Title: LOC_Os03g52490 Expressed protein in Oryza sativa

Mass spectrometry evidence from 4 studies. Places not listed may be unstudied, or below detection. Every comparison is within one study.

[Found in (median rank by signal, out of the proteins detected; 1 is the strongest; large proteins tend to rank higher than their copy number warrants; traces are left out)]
anther: rank 770 of 2000 (1 study)
shoot (Oryza sativa with Rhizoctonia solani): rank 1200 of 4300 (1 study)
leaf (Oryza sativa with Magnaporthe oryzae): rank 960 of 2300 (1 study)
shoot: rank 1400 of 4300 (1 study)
leaf: rank 2100 of 4500 (2 studies, 1600 to 2700)

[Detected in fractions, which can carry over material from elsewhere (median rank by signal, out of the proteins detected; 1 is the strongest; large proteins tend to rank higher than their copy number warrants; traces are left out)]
shoot, extracellular vesicles: rank 750 of 3900 (1 study)